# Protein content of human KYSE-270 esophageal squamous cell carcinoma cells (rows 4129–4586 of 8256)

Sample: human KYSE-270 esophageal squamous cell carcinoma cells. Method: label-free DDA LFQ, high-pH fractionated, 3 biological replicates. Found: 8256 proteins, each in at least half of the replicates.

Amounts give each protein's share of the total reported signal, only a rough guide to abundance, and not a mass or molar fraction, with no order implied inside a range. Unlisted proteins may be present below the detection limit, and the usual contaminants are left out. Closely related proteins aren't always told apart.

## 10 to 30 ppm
AACS – Acetoacetyl-CoA synthetase [Q86V21]
AAK1 – AP2-associated protein kinase 1 [Q2M2I8]
ABCC3 – ATP-binding cassette sub-family C member 3 [O15438]
ABHD16A – Phosphatidylserine lipase ABHD16A [O95870]
ABRAXAS2 – BRISC complex subunit Abraxas 2 [Q15018]
ACP6 – Lysophosphatidic acid phosphatase type 6 [Q9NPH0]
ADCK1 – AarF domain-containing protein kinase 1 [Q86TW2]
ADCK2 – Uncharacterized aarF domain-containing protein kinase 2 [Q7Z695]
ADNP2 – Activity-dependent neuroprotector homeobox protein 2 [Q6IQ32]
AFF4 – AF4/FMR2 family member 4 [Q9UHB7]
AFG2A – ATPase family gene 2 protein homolog A [Q8NB90]
AFG2B – ATPase family gene 2 protein homolog B [Q9BVQ7]
AGMAT – Guanidino acid hydrolase, mitochondrial [Q9BSE5]
AGPAT1 – 1-acyl-sn-glycerol-3-phosphate acyltransferase alpha [Q99943]
AGPAT5 – 1-acyl-sn-glycerol-3-phosphate acyltransferase epsilon [Q9NUQ2]
AIDA – Axin interactor, dorsalization-associated protein [Q96BJ3]
AKAP13 – A-kinase anchor protein 13 [Q12802]
ALG11 – GDP-Man:Man(3)GlcNAc(2)-PP-Dol alpha-1,2-mannosyltransferase [Q2TAA5]
AMOTL2 – Angiomotin-like protein 2 [Q9Y2J4]
ANKMY2 – Ankyrin repeat and MYND domain-containing protein 2 [Q8IV38]
ANKZF1 – tRNA endonuclease ANKZF1 [Q9H8Y5]
ANTXR1 – Anthrax toxin receptor 1 [Q9H6X2]
AP1G2 – AP-1 complex subunit gamma-like 2 [O75843]
AP1S1 – AP-1 complex subunit sigma-1A [P61966]
APC – Adenomatous polyposis coli protein [P25054]
APTX – Aprataxin [Q7Z2E3]
ARFGAP3 – ADP-ribosylation factor GTPase-activating protein 3 [Q9NP61]
ARIH1 – E3 ubiquitin-protein ligase ARIH1 [Q9Y4X5]
ARL3 – ADP-ribosylation factor-like protein 3 [P36405]
ARL8B – ADP-ribosylation factor-like protein 8B [Q9NVJ2]
ARMC10 – Armadillo repeat-containing protein 10 [Q8N2F6]
ASAP1 – Arf-GAP with SH3 domain, ANK repeat and PH domain-containing protein 1 [Q9ULH1]
ASF1A – Histone chaperone ASF1A [Q9Y294]
ASPM – Abnormal spindle-like microcephaly-associated protein [Q8IZT6]
ATF6B – Cyclic AMP-dependent transcription factor ATF-6 beta [Q99941]
ATP13A3 – Polyamine-transporting ATPase 13A3 [Q9H7F0]
ATRN – Attractin [O75882]
B4GALNT1 – Beta-1,4 N-acetylgalactosaminyltransferase 1 [Q00973]
BACC1 – BPTF-associated chromatin complex component 1 [Q8IXM2]
BACH1 – Transcription regulator protein BACH1 [O14867]
BAG4 – BAG family molecular chaperone regulator 4 [O95429]
BANP – Protein BANP [Q8N9N5]
BCORL1 – BCL-6 corepressor-like protein 1 [Q5H9F3]
BPHL – Serine hydrolase BPHL [Q86WA6]
BRCA1 – Breast cancer type 1 susceptibility protein [P38398]
BRD1 – Bromodomain-containing protein 1 [O95696]
BSDC1 – BSD domain-containing protein 1 [Q9NW68]
BTG3 – Protein BTG3 [Q14201]
C15orf39 – Uncharacterized protein C15orf39 [Q6ZRI6]
C8orf82 – UPF0598 protein C8orf82 [Q6P1X6]
CAAP1 – Caspase activity and apoptosis inhibitor 1 [Q9H8G2]
CACNA2D1 – Voltage-dependent calcium channel subunit alpha-2/delta-1 [P54289]
CAMK2G – Calcium/calmodulin-dependent protein kinase type II subunit gamma [Q13555]
CAMK4 – Calcium/calmodulin-dependent protein kinase type IV [Q16566]
CAPN5 – Calpain-5 [O15484]
CARMIL2 – Capping protein, Arp2/3 and myosin-I linker protein 2 [Q6F5E8]
CCDC14 – Coiled-coil domain-containing protein 14 [Q49A88]
CCDC186 – Coiled-coil domain-containing protein 186 [Q7Z3E2]
CCS – Copper chaperone for superoxide dismutase [O14618]
CDC42EP2 – Cdc42 effector protein 2 [O14613]
CDIPT – CDP-diacylglycerol--inositol 3-phosphatidyltransferase [O14735]
CDK5 – Cyclin-dependent kinase 5 [Q00535]
CEBPG – CCAAT/enhancer-binding protein gamma [P53567]
CELF2 – CUGBP Elav-like family member 2 [O95319]
CENPU – Centromere protein U [Q71F23]
CENPVL3/CENPVL2/CENPVL1 – Centromere protein V-like protein 3 [A0A0U1RRI6]
CHD1L – Chromodomain-helicase-DNA-binding protein 1-like [Q86WJ1]
CHDH – Choline dehydrogenase, mitochondrial [Q8NE62]
CHEK2 – Serine/threonine-protein kinase Chk2 [O96017]
CHMP6 – Charged multivesicular body protein 6 [Q96FZ7]
CIB1 – Calcium and integrin-binding protein 1 [Q99828]
CIZ1 – Cip1-interacting zinc finger protein [Q9ULV3]
CLASRP – CLK4-associating serine/arginine rich protein [Q8N2M8]
CLCN7 – H(+)/Cl(-) exchange transporter 7 [P51798]
CLDND1 – Claudin domain-containing protein 1 [Q9NY35]
CLSPN – Claspin [Q9HAW4]
CLSTN1 – Calsyntenin-1 [O94985]
CNOT11 – CCR4-NOT transcription complex subunit 11 [Q9UKZ1]
CNOT2 – CCR4-NOT transcription complex subunit 2 [Q9NZN8]
CNPY3 – Protein canopy homolog 3 [Q9BT09]
COCH – Cochlin [O43405]
COPS7B – COP9 signalosome complex subunit 7b [Q9H9Q2]
COX20 – Cytochrome c oxidase assembly protein COX20, mitochondrial [Q5RI15]
CPNE2 – Copine-2 [Q96FN4]
CRABP1 – Cellular retinoic acid-binding protein 1 [P29762]
CREBBP – CREB-binding protein [Q92793]
CREG1 – Protein CREG1 [O75629]
CRYBG3 – Very large A-kinase anchor protein [Q68DQ2]
CSNK1G3 – Casein kinase I isoform gamma-3 [Q9Y6M4]
CST3 – Cystatin-C [P01034]
CTSL – Procathepsin L [P07711]
CWC25 – Pre-mRNA-splicing factor CWC25 homolog [Q9NXE8]
DAGLB – Diacylglycerol lipase-beta [Q8NCG7]
DCAKD – Dephospho-CoA kinase domain-containing protein [Q8WVC6]
DCP1B – mRNA-decapping enzyme 1B [Q8IZD4]
DDX12P – Putative ATP-dependent DNA helicase DDX12 [Q92771]
DDX60L – Probable ATP-dependent RNA helicase DDX60-like [Q5H9U9]
DENND4C – DENN domain-containing protein 4C [Q5VZ89]
DEPDC1 – DEP domain-containing protein 1A [Q5TB30]
DHRS13 – Dehydrogenase/reductase SDR family member 13 [Q6UX07]
DHX35 – Probable ATP-dependent RNA helicase DHX35 [Q9H5Z1]
DIS3L2 – DIS3-like exonuclease 2 [Q8IYB7]
DLGAP5 – Disks large-associated protein 5 [Q15398]
DMAC1 – Distal membrane-arm assembly complex protein 1 [Q96GE9]
DNAJB4 – DnaJ homolog subfamily B member 4 [Q9UDY4]
DNMT3A – DNA (cytosine-5)-methyltransferase 3A [Q9Y6K1]
DPH2 – 2-(3-amino-3-carboxypropyl)histidine synthase subunit 2 [Q9BQC3]
DPP7 – Dipeptidyl peptidase 2 [Q9UHL4]
DPP9 – Dipeptidyl peptidase 9 [Q86TI2]
DRAP1 – Dr1-associated corepressor [Q14919]
DUS3L – tRNA-dihydrouridine(47) synthase [NAD(P)(+)]-like [Q96G46]
DYNLT1 – Dynein light chain Tctex-type 1 [P63172]
EBP – 3-beta-hydroxysteroid-Delta(8),Delta(7)-isomerase [Q15125]
EDRF1 – Erythroid differentiation-related factor 1 [Q3B7T1]
EED – Polycomb protein EED [O75530]
EIPR1 – EARP and GARP complex-interacting protein 1 [Q53HC9]
ELF2 – ETS-related transcription factor Elf-2 [Q15723]
ELOVL5 – Very long chain fatty acid elongase 5 [Q9NYP7]
ENOPH1 – Enolase-phosphatase E1 [Q9UHY7]
ERCC4 – DNA repair endonuclease XPF [Q92889]
ERCC5 – DNA excision repair protein ERCC-5 [P28715]
ESPN – Espin [B1AK53]
ESS2 – Splicing factor ESS-2 homolog [Q96DF8]
ETNK1 – Ethanolamine kinase 1 [Q9HBU6]
FADD – FAS-associated death domain protein [Q13158]
FADS3 – Fatty acid desaturase 3 [Q9Y5Q0]
FAH – Fumarylacetoacetase [P16930]
FAM114A2 – Protein FAM114A2 [Q9NRY5]
FAM120C – Constitutive coactivator of PPAR-gamma-like protein 2 [Q9NX05]
FAM169A – Soluble lamin-associated protein of 75 kDa [Q9Y6X4]
FAM83D – Protein FAM83D [Q9H4H8]
FARP2 – FERM, ARHGEF and pleckstrin domain-containing protein 2 [O94887]
FASTKD3 – FAST kinase domain-containing protein 3, mitochondrial [Q14CZ7]
FBXL6 – F-box/LRR-repeat protein 6 [Q8N531]
FHL2 – Four and a half LIM domains protein 2 [Q14192]
FHOD1 – FH1/FH2 domain-containing protein 1 [Q9Y613]
FIGNL1 – Fidgetin-like protein 1 [Q6PIW4]
FLYWCH1 – FLYWCH-type zinc finger-containing protein 1 [Q4VC44]
FOSL2 – Fos-related antigen 2 [P15408]
FRAS1 – Extracellular matrix organizing protein FRAS1 [Q86XX4]
FRYL – Protein furry homolog-like [O94915]
FSD1 – Fibronectin type III and SPRY domain-containing protein 1 [Q9BTV5]
FTL – Ferritin light chain [P02792]
GALK1 – Galactokinase [P51570]
GALNT1 – Polypeptide N-acetylgalactosaminyltransferase 1 [Q10472]
GALNT16 – Polypeptide N-acetylgalactosaminyltransferase 16 [Q8N428]
GALNT4 – Polypeptide N-acetylgalactosaminyltransferase 4 [Q8N4A0]
GBE1 – 1,4-alpha-glucan-branching enzyme [Q04446]
GCFC2 – Intron Large complex component GCFC2 [P16383]
GCLM – Glutamate--cysteine ligase regulatory subunit [P48507]
GGA2 – ADP-ribosylation factor-binding protein GGA2 [Q9UJY4]
GGCX – Vitamin K-dependent gamma-carboxylase [P38435]
GINS1 – DNA replication complex GINS protein PSF1 [Q14691]
GLB1L2 – Beta-galactosidase-1-like protein 2 [Q8IW92]
GLCE – D-glucuronyl C5-epimerase [O94923]
GLIPR2 – Golgi-associated plant pathogenesis-related protein 1 [Q9H4G4]
GLUL – Glutamine synthetase [P15104]
GMPPB – Mannose-1-phosphate guanylyltransferase catalytic subunit beta [Q9Y5P6]
GOLM2 – Protein GOLM2 [Q6P4E1]
GON4L – GON-4-like protein [Q3T8J9]
GPAT4 – Glycerol-3-phosphate acyltransferase 4 [Q86UL3]
GRAMD1C – Protein Aster-C [Q8IYS0]
GRK6 – G protein-coupled receptor kinase 6 [P43250]
GSDMD – Gasdermin-D [P57764]
GTPBP1 – GTP-binding protein 1 [O00178]
GTPBP6 – Putative GTP-binding protein 6 [O43824]
GTSF1 – Gametocyte-specific factor 1 [Q8WW33]
GUK1 – Guanylate kinase [Q16774]
GYS1 – Glycogen [starch] synthase, muscle [P13807]
HACD2 – Very-long-chain (3R)-3-hydroxyacyl-CoA dehydratase 2 [Q6Y1H2]
HAUS6 – HAUS augmin-like complex subunit 6 [Q7Z4H7]
HDAC3 – Histone deacetylase 3 [O15379]
HEATR6 – HEAT repeat-containing protein 6 [Q6AI08]
HIGD1A – HIG1 domain family member 1A, mitochondrial [Q9Y241]
HIRA – Protein HIRA [P54198]
HLA-DRB1 – HLA class II histocompatibility antigen, DRB1 beta chain [P01911]
HLA-E – HLA class I histocompatibility antigen, alpha chain E [P13747]
HLA-F – HLA class I histocompatibility antigen, alpha chain F [P30511]
HSF1 – Heat shock factor protein 1 [Q00613]
HYPK – Huntingtin-interacting protein K [Q9NX55]
ICE2 – Little elongation complex subunit 2 [Q659A1]
IGFBP2 – Insulin-like growth factor-binding protein 2 [P18065]
IPO11 – Importin-11 [Q9UI26]
IQGAP2 – Ras GTPase-activating-like protein IQGAP2 [Q13576]
IRF3 – Interferon regulatory factor 3 [Q14653]
IRGQ – Immunity-related GTPase family Q protein [Q8WZA9]
ITFG1 – T-cell immunomodulatory protein [Q8TB96]
ITGA7 – Integrin alpha-7 [Q13683]
ITM2C – Integral membrane protein 2C [Q9NQX7]
ITPR2 – Inositol 1,4,5-trisphosphate-gated calcium channel ITPR2 [Q14571]
JCAD – Junctional cadherin 5-associated protein [Q9P266]
KANSL3 – KAT8 regulatory NSL complex subunit 3 [Q9P2N6]
KCTD5 – BTB/POZ domain-containing protein KCTD5 [Q9NXV2]
KDM2B – Lysine-specific demethylase 2B [Q8NHM5]
KDSR – 3-ketodihydrosphingosine reductase [Q06136]
KIRREL1 – Kin of IRRE-like protein 1 [Q96J84]
KLC4 – Kinesin light chain 4 [Q9NSK0]
KLF3 – Krueppel-like factor 3 [P57682]
KYAT3 – Kynurenine--oxoglutarate transaminase 3 [Q6YP21]
LIMS1 – LIM and senescent cell antigen-like-containing domain protein 1 [P48059]
LIN9 – Protein lin-9 homolog [Q5TKA1]
LNPK – Endoplasmic reticulum junction formation protein lunapark [Q9C0E8]
LRCH1 – Leucine-rich repeat and calponin homology domain-containing protein 1 [Q9Y2L9]
LRRC57 – Leucine-rich repeat-containing protein 57 [Q8N9N7]
LSM14A – Protein LSM14 homolog A [Q8ND56]
LSM7 – U6 snRNA-associated Sm-like protein LSm7 [Q9UK45]
LTV1 – Protein LTV1 homolog [Q96GA3]
MACO1 – Macoilin [Q8N5G2]
MAFF – Transcription factor MafF [Q9ULX9]
MAFK – Transcription factor MafK [O60675]
MAIP1 – m-AAA protease-interacting protein 1, mitochondrial [Q8WWC4]
MAL2 – Protein MAL2 [Q969L2]
MAP1LC3B/MAP1LC3B2 – Microtubule-associated protein 1 light chain 3 beta [Q9GZQ8]
MAP7D3 – MAP7 domain-containing protein 3 [Q8IWC1]
MARK3 – MAP/microtubule affinity-regulating kinase 3 [P27448]
MASTL – Serine/threonine-protein kinase greatwall [Q96GX5]
MAX – Protein max [P61244]
MBD3 – Methyl-CpG-binding domain protein 3 [O95983]
MED10 – Mediator of RNA polymerase II transcription subunit 10 [Q9BTT4]
MED13 – Mediator of RNA polymerase II transcription subunit 13 [Q9UHV7]
MED6 – Mediator of RNA polymerase II transcription subunit 6 [O75586]
MEST – Mesoderm-specific transcript homolog protein [Q5EB52]
MGAT5 – Alpha-1,6-mannosylglycoprotein 6-beta-N-acetylglucosaminyltransferase A [Q09328]
MGRN1 – E3 ubiquitin-protein ligase MGRN1 [O60291]
MGST2 – Microsomal glutathione S-transferase 2 [Q99735]
MICU1 – Calcium uptake protein 1, mitochondrial [Q9BPX6]
MIGA1 – Mitoguardin 1 [Q8NAN2]
MIS12 – Protein MIS12 homolog [Q9H081]
MLKL – Mixed lineage kinase domain-like protein [Q8NB16]
MME – Neprilysin [P08473]
MPDU1 – Mannose-P-dolichol utilization defect 1 protein [O75352]
MPHOSPH6 – M-phase phosphoprotein 6 [Q99547]
MPP2 – MAGUK p55 subfamily member 2 [Q14168]
MPZL1 – Myelin protein zero-like protein 1 [O95297]
MRC2 – C-type mannose receptor 2 [Q9UBG0]
MRFAP1 – MORF4 family-associated protein 1 [Q9Y605]
MRM3 – rRNA methyltransferase 3, mitochondrial [Q9HC36]
MRPL51 – Large ribosomal subunit protein mL51 [Q4U2R6]
MRPL52 – Large ribosomal subunit protein mL52 [Q86TS9]
MRPS11 – Small ribosomal subunit protein uS11m [P82912]
MRS2 – Magnesium transporter MRS2 homolog, mitochondrial [Q9HD23]
MTBP – Mdm2-binding protein [Q96DY7]
MTG2 – Mitochondrial ribosome-associated GTPase 2 [Q9H4K7]
MYEF2 – Myelin expression factor 2 [Q9P2K5]
MYO10 – Unconventional myosin-X [Q9HD67]
MYO5B – Unconventional myosin-Vb [Q9ULV0]
NAB2 – NGFI-A-binding protein 2 [Q15742]
NDUFAF1 – Complex I intermediate-associated protein 30, mitochondrial [Q9Y375]
NDUFB1 – NADH dehydrogenase [ubiquinone] 1 beta subcomplex subunit 1 [O75438]
NEDD4L – E3 ubiquitin-protein ligase NEDD4-like [Q96PU5]
NFIB – Nuclear factor 1 B-type [O00712]
NHEJ1 – Non-homologous end-joining factor 1 [Q9H9Q4]
NHLRC2 – NHL repeat-containing protein 2 [Q8NBF2]
NID1 – Nidogen-1 [P14543]
NRDE2 – Nuclear exosome regulator NRDE2 [Q9H7Z3]
NRP1 – Neuropilin-1 [O14786]
NSRP1 – Nuclear speckle splicing regulatory protein 1 [Q9H0G5]
NT5C3B – 7-methylguanosine phosphate-specific 5'-nucleotidase [Q969T7]
NTPCR – Cancer-related nucleoside-triphosphatase [Q9BSD7]
NUDCD3 – NudC domain-containing protein 3 [Q8IVD9]
NUDT19 – Acyl-coenzyme A diphosphatase NUDT19 [A8MXV4]
OAS3 – 2'-5'-oligoadenylate synthase 3 [Q9Y6K5]
OGDHL – 2-oxoglutarate dehydrogenase-like, mitochondrial [Q9ULD0]
OPLAH – 5-oxoprolinase [O14841]
OSBPL2 – Oxysterol-binding protein-related protein 2 [Q9H1P3]
OSGEP – tRNA N6-adenosine threonylcarbamoyltransferase [Q9NPF4]
OSGEPL1 – tRNA N6-adenosine threonylcarbamoyltransferase, mitochondrial [Q9H4B0]
P4HTM – Transmembrane prolyl 4-hydroxylase [Q9NXG6]
PAFAH1B3 – Platelet-activating factor acetylhydrolase IB subunit alpha1 [Q15102]
PANK4 – 4'-phosphopantetheine phosphatase [Q9NVE7]
PARP9 – Protein mono-ADP-ribosyltransferase PARP9 [Q8IXQ6]
PEA15 – Astrocytic phosphoprotein PEA-15 [Q15121]
PEX19 – Peroxisomal biogenesis factor 19 [P40855]
PEX5 – Peroxisomal targeting signal 1 receptor [P50542]
PGP – Glycerol-3-phosphate phosphatase [A6NDG6]
PHACTR4 – Phosphatase and actin regulator 4 [Q8IZ21]
PHC1 – Polyhomeotic-like protein 1 [P78364]
PHF10 – PHD finger protein 10 [Q8WUB8]
PHF20L1 – PHD finger protein 20-like protein 1 [A8MW92]
PHRF1 – PHD and RING finger domain-containing protein 1 [Q9P1Y6]
PIK3C3 – Phosphatidylinositol 3-kinase catalytic subunit type 3 [Q8NEB9]
PITHD1 – PITH domain-containing protein 1 [Q9GZP4]
PKN1 – Serine/threonine-protein kinase N1 [Q16512]
PKN3 – Serine/threonine-protein kinase N3 [Q6P5Z2]
PLAU – Urokinase-type plasminogen activator [P00749]
PLBD1 – Phospholipase B-like 1 [Q6P4A8]
PLCB4 – 1-phosphatidylinositol 4,5-bisphosphate phosphodiesterase beta-4 [Q15147]
PLEKHA7 – Pleckstrin homology domain-containing family A member 7 [Q6IQ23]
PLEKHG4 – Puratrophin-1 [Q58EX7]
PLEKHO2 – Pleckstrin homology domain-containing family O member 2 [Q8TD55]
PLPP2 – Phospholipid phosphatase 2 [O43688]
PLSCR3 – Phospholipid scramblase 3 [Q9NRY6]
PMF1 – Polyamine-modulated factor 1 [Q6P1K2]
PNPLA8 – Calcium-independent phospholipase A2-gamma [Q9NP80]
POFUT2 – GDP-fucose protein O-fucosyltransferase 2 [Q9Y2G5]
POGLUT2 – Protein O-glucosyltransferase 2 [Q6UW63]
POGLUT3 – Protein O-glucosyltransferase 3 [Q7Z4H8]
POLR2I – DNA-directed RNA polymerase II subunit RPB9 [P36954]
POTEE/POTEF – POTE ankyrin domain family member E [Q6S8J3]
PPP3CA – Protein phosphatase 3 catalytic subunit alpha [Q08209]
PPP3CB – Serine/threonine-protein phosphatase 2B catalytic subunit beta isoform [P16298]
PRKRA – Interferon-inducible double-stranded RNA-dependent protein kinase activator A [O75569]
PSME3IP1 – PSME3-interacting protein [Q9GZU8]
PTCD1 – Pentatricopeptide repeat-containing protein 1, mitochondrial [O75127]
PTGR1 – Prostaglandin reductase 1 [Q14914]
PTGS2 – Prostaglandin G/H synthase 2 [P35354]
PTPRA – Receptor-type tyrosine-protein phosphatase alpha [P18433]
PTRH1 – Peptidyl-tRNA hydrolase [Q86Y79]
QPCTL – Glutaminyl-peptide cyclotransferase-like protein [Q9NXS2]
RAB25 – Ras-related protein Rab-25 [P57735]
RAB31 – Ras-related protein Rab-31 [Q13636]
RAB4A – Ras-related protein Rab-4A [P20338]
RAB6B – Ras-related protein Rab-6B [Q9NRW1]
RAB8B – Ras-related protein Rab-8B [Q92930]
RABAC1 – Prenylated Rab acceptor protein 1 [Q9UI14]
RABL6 – Rab-like protein 6 [Q3YEC7]
RANBP10 – Ran-binding protein 10 [Q6VN20]
RANBP6 – Ran-binding protein 6 [O60518]
RAP1GDS1 – Rap1 GTPase-GDP dissociation stimulator 1 [P52306]
RASA1 – Ras GTPase-activating protein 1 [P20936]
RB1CC1 – RB1-inducible coiled-coil protein 1 [Q8TDY2]
RBM38 – RNA-binding protein 38 [Q9H0Z9]
RBP7 – Retinoid-binding protein 7 [Q96R05]
RBPMS2 – RNA-binding protein with multiple splicing 2 [Q6ZRY4]
REEP4 – Receptor expression-enhancing protein 4 [Q9H6H4]
RELL1 – RELT-like protein 1 [Q8IUW5]
RFX7 – DNA-binding protein RFX7 [Q2KHR2]
RFXAP – Regulatory factor X-associated protein [O00287]
RGS10 – Regulator of G-protein signaling 10 [O43665]
RMC1 – Regulator of MON1-CCZ1 complex [Q96DM3]
RNASEH2B – Ribonuclease H2 subunit B [Q5TBB1]
RNASEH2C – Ribonuclease H2 subunit C [Q8TDP1]
RNF126 – E3 ubiquitin-protein ligase RNF126 [Q9BV68]
RPH3AL – Rab effector Noc2 [Q9UNE2]
RPP25 – Ribonuclease P protein subunit p25 [Q9BUL9]
RPS6KA3 – Ribosomal protein S6 kinase alpha-3 [P51812]
RPTOR – Regulatory-associated protein of mTOR [Q8N122]
RPUSD3 – Mitochondrial mRNA pseudouridine synthase RPUSD3 [Q6P087]
RUFY1 – RUN and FYVE domain-containing protein 1 [Q96T51]
SACS – Sacsin [Q9NZJ4]
SAP130 – Histone deacetylase complex subunit SAP130 [Q9H0E3]
SCAMP4 – Secretory carrier-associated membrane protein 4 [Q969E2]
SDC4 – Syndecan-4 [P31431]
SDHC – Succinate dehydrogenase cytochrome b560 subunit, mitochondrial [Q99643]
SDK2 – Protein sidekick-2 [Q58EX2]
SEC24A – Protein transport protein Sec24A [O95486]
SEC24D – Protein transport protein Sec24D [O94855]
SERPINE2 – Glia-derived nexin [P07093]
SF3B5 – Splicing factor 3B subunit 5 [Q9BWJ5]
SFXN4 – Sideroflexin-4 [Q6P4A7]
SH3BGRL – Adapter SH3BGRL [O75368]
SHC1 – SHC-transforming protein 1 [P29353]
SIRT1 – NAD-dependent protein deacetylase sirtuin-1 [Q96EB6]
SKP2 – S-phase kinase-associated protein 2 [Q13309]
SLC25A20 – Mitochondrial carnitine/acylcarnitine carrier protein [O43772]
SLC27A2 – Long-chain fatty acid transport protein 2 [O14975]
SLC30A7 – Zinc transporter 7 [Q8NEW0]
SLC35A4 – SLC35A4 upstream open reading frame protein [L0R6Q1]
SLC4A7 – Sodium bicarbonate cotransporter 3 [Q9Y6M7]
SMAD2 – Mothers against decapentaplegic homolog 2 [Q15796]
SMAP – Small acidic protein [O00193]
SMG8 – Nonsense-mediated mRNA decay factor SMG8 [Q8ND04]
SMIM12 – Small integral membrane protein 12 [Q96EX1]
SMPDL3B – Acid sphingomyelinase-like phosphodiesterase 3b [Q92485]
SNAP29 – Synaptosomal-associated protein 29 [O95721]
SNTB1 – Beta-1-syntrophin [Q13884]
SNX13 – Sorting nexin-13 [Q9Y5W8]
SNX17 – Sorting nexin-17 [Q15036]
SNX4 – Sorting nexin-4 [O95219]
SOX9 – Transcription factor SOX-9 [P48436]
SPC25 – Kinetochore protein Spc25 [Q9HBM1]
SPDL1 – Protein Spindly [Q96EA4]
SPICE1 – Spindle and centriole-associated protein 1 [Q8N0Z3]
SPNS1 – Protein spinster homolog 1 [Q9H2V7]
SPTB – Spectrin beta chain, erythrocytic [P11277]
SRCIN1 – SRC kinase signaling inhibitor 1 [Q9C0H9]
SRP19 – Signal recognition particle 19 kDa protein [P09132]
SRPK2 – SRSF protein kinase 2 [P78362]
SSU72 – RNA polymerase II subunit A C-terminal domain phosphatase SSU72 [Q9NP77]
STAT2 – Signal transducer and activator of transcription 2 [P52630]
STAT5B – Signal transducer and activator of transcription 5B [P51692]
STEEP1 – STING ER exit protein [Q9H5V9]
STRIP1 – Striatin-interacting protein 1 [Q5VSL9]
STUB1 – E3 ubiquitin-protein ligase CHIP [Q9UNE7]
STX10 – Syntaxin-10 [O60499]
SUZ12 – Polycomb protein SUZ12 [Q15022]
TAF9 – Transcription initiation factor TFIID subunit 9 [Q16594]
TAGLN3 – Transgelin-3 [Q9UI15]
TANC1 – Protein TANC1 [Q9C0D5]
TATDN1 – Deoxyribonuclease TATDN1 [Q6P1N9]
TAX1BP3 – Tax1-binding protein 3 [O14907]
TBC1D15 – TBC1 domain family member 15 [Q8TC07]
TBC1D4 – TBC1 domain family member 4 [O60343]
TBCC – Tubulin-specific chaperone C [Q15814]
TBK1 – Serine/threonine-protein kinase TBK1 [Q9UHD2]
TEAD1 – Transcriptional enhancer factor TEF-1 [P28347]
TFAP2A – Transcription factor AP-2-alpha [P05549]
THAP12 – 52 kDa repressor of the inhibitor of the protein kinase [O43422]
TLK2 – Serine/threonine-protein kinase tousled-like 2 [Q86UE8]
TMA7 – Translation machinery-associated protein 7 [Q9Y2S6]
TMCC3 – Transmembrane and coiled-coil domain protein 3 [Q9ULS5]
TMEM115 – Transmembrane protein 115 [Q12893]
TMEM126A – Transmembrane protein 126A [Q9H061]
TMEM126B – Complex I assembly factor TMEM126B, mitochondrial [Q8IUX1]
TMEM230 – Transmembrane protein 230 [Q96A57]
TMEM237 – Transmembrane protein 237 [Q96Q45]
TMEM256 – Transmembrane protein 256 [Q8N2U0]
TMEM263 – Transmembrane protein 263 [Q8WUH6]
TMEM50A – Transmembrane protein 50A [O95807]
TMEM68 – DGAT1/2-independent enzyme synthesizing storage lipids [Q96MH6]
TMEM87A – Transmembrane protein 87A [Q8NBN3]
TOP3A – DNA topoisomerase 3-alpha [Q13472]
TRAPPC4 – Trafficking protein particle complex subunit 4 [Q9Y296]
TRIM26 – Tripartite motif-containing protein 26 [Q12899]
TRIM32 – E3 ubiquitin-protein ligase TRIM32 [Q13049]
TRIM65 – E3 ubiquitin-protein ligase TRIM65 [Q6PJ69]
TRIP4 – Activating signal cointegrator 1 [Q15650]
TRMT5 – tRNA (guanine(37)-N(1))-methyltransferase [Q32P41]
TRMU – Mitochondrial tRNA-specific 2-thiouridylase 1 [O75648]
TSTD1 – Thiosulfate:glutathione sulfurtransferase [Q8NFU3]
TTI1 – TELO2-interacting protein 1 homolog [O43156]
TYMS – Thymidylate synthase [P04818]
UBAC2 – Ubiquitin-associated domain-containing protein 2 [Q8NBM4]
UBIAD1 – UbiA prenyltransferase domain-containing protein 1 [Q9Y5Z9]
UBL7 – Ubiquitin-like protein 7 [Q96S82]
UBR1 – E3 ubiquitin-protein ligase UBR1 [Q8IWV7]
UBR2 – E3 ubiquitin-protein ligase UBR2 [Q8IWV8]
UCKL1 – Uridine-cytidine kinase-like 1 [Q9NWZ5]
UEVLD – Ubiquitin-conjugating enzyme E2 variant 3 [Q8IX04]
UNC119B – Protein unc-119 homolog B [A6NIH7]
URGCP – Up-regulator of cell proliferation [Q8TCY9]
USE1 – Vesicle transport protein USE1 [Q9NZ43]
USF2 – Upstream stimulatory factor 2 [Q15853]
USP13 – Ubiquitin carboxyl-terminal hydrolase 13 [Q92995]
USP19 – Ubiquitin carboxyl-terminal hydrolase 19 [O94966]
USP46 – Ubiquitin carboxyl-terminal hydrolase 46 [P62068]
VAMP2 – Vesicle-associated membrane protein 2 [P63027]
VMA21 – Vacuolar ATPase assembly integral membrane protein VMA21 [Q3ZAQ7]
VPS35L – VPS35 endosomal protein-sorting factor-like [Q7Z3J2]
WASF2 – Actin-binding protein WASF2 [Q9Y6W5]
WDR44 – WD repeat-containing protein 44 [Q5JSH3]
WRNIP1 – ATPase WRNIP1 [Q96S55]
XIAP – E3 ubiquitin-protein ligase XIAP [P98170]
XPO4 – Exportin-4 [Q9C0E2]
XYLT2 – Xylosyltransferase 2 [Q9H1B5]
YRDC – Threonylcarbamoyl-AMP synthase [Q86U90]
ZBTB2 – Zinc finger and BTB domain-containing protein 2 [Q8N680]
ZC3H7A – Zinc finger CCCH domain-containing protein 7A [Q8IWR0]
ZC3HAV1L – Zinc finger CCCH-type antiviral protein 1-like [Q96H79]
ZCRB1 – Zinc finger CCHC-type and RNA-binding motif-containing protein 1 [Q8TBF4]
ZFYVE16 – Zinc finger FYVE domain-containing protein 16 [Q7Z3T8]
ZMIZ2 – Zinc finger MIZ domain-containing protein 2 [Q8NF64]
ZNF292 – Zinc finger protein 292 [O60281]
ZNF609 – Zinc finger protein 609 [O15014]
ZNF768 – Zinc finger protein 768 [Q9H5H4]
ZNHIT2 – Zinc finger HIT domain-containing protein 2 [Q9UHR6]
ZPR1 – Zinc finger protein ZPR1 [O75312]
ZYG11B – Protein zyg-11 homolog B [Q9C0D3]